## Adcy8, Adenylate cyclase type 8, Rattus norvegicus

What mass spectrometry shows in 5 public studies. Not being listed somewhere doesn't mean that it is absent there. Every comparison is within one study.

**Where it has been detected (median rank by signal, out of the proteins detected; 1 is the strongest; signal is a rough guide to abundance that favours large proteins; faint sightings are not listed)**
  cerebellar white matter: rank 2100 of 4900 (1 study)
  lateral septum: rank 2100 of 3800 (1 study)
  frontal cortex: rank 3100 of 6700 (1 study)
  hippocampus: rank 4100 of 8500 (2 studies, 4000 to 4200)